Homo sapiens Sulfotransferase (hCG_1993905)

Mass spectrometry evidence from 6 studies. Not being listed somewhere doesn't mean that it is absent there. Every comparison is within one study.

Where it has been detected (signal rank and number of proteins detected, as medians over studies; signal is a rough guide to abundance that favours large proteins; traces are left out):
* liver perfusate: #70 of 170 (1 study)
* liver microtissues: #450 of 1300 (1 study)
* coronary artery smooth muscle cells: #2000 of 3600 (2 studies, 1800 to 2200)
* blood platelets: #2500 of 4100 (1 study)

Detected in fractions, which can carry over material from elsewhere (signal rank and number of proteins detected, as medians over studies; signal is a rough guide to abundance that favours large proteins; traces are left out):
* neutrophils, cytosol: #250 of 1500 (1 study)